## Sus scrofa Tubulin tyrosine ligase like 12 (TTLL12)

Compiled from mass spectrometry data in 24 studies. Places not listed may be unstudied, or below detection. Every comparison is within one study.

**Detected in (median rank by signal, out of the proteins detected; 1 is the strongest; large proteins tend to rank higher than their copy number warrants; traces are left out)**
- pancreatic ductal organoids — rank 400 of 8300 (1 study)
- IPEC-J2 cells (Sus scrofa with Salmonella enterica) — rank 400 of 2100 (1 study)
- IPEC-J2 cells — rank 400 of 2000 (1 study)
- granulosa cells — rank 600 of 3700 (2 studies, 400 to 790)
- peripheral blood mononuclear cells — rank 540 of 2800 (1 study)
- airway leukocytes — rank 530 of 2400 (1 study)
- stomach fundus — rank 540 of 2400 (1 study)
- endometrium — rank 800 of 5100 (1 study)
- stomach pylorus — rank 720 of 3000 (1 study)
- jejunum — rank 830 of 3500 (1 study)
- caudate nucleus — rank 1000 of 5100 (1 study)
- duodenum — rank 870 of 3500 (1 study)
- right ventricle — rank 1100 of 5000 (1 study)
- cerebral cortex — rank 1100 of 4600 (1 study)
- left ventricle — rank 1100 of 5000 (1 study)
- lung — rank 1100 of 4200 (2 studies, 800 to 1300)
- anterior pituitary cells — rank 1300 of 6400 (1 study)
- left atrium — rank 1200 of 5200 (1 study)
- right atrium — rank 1200 of 5200 (1 study)
- breast — rank 790 of 2200 (1 study)
- ileum — rank 1100 of 3300 (1 study)
- distal colon — rank 1000 of 3200 (1 study)
- longissimus dorsi muscle — rank 1300 of 5100 (1 study)
- lung lower lobe — rank 1100 of 3200 (1 study)
- small intestine submucosa — rank 680 of 1300 (1 study)
- lung upper lobe — rank 1000 of 2900 (1 study)
- proximal colon — rank 1200 of 3500 (1 study)
- kidney — rank 1200 of 3300 (1 study)
- liver — rank 1300 of 3700 (2 studies, 750 to 1800)
- cecum — rank 1300 of 3500 (1 study)
- pancreas — rank 1800 of 6500 (2 studies, 1400 to 2200)
- lung — rank 1700 of 4600 (1 study)
- heart left ventricle — rank 1700 of 3500 (1 study)

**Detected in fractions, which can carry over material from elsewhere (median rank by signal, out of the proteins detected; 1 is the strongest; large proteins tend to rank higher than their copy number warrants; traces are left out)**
- breast, decellularized extracellular matrix — rank 380 of 1300 (1 study)

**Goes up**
- skeletal muscle (tibialis cranialis) of 3.5-month-old pigs | Duchenne muscular dystrophy model (DMD exon 52 deletion) vs wild type | 1.7× (n=3)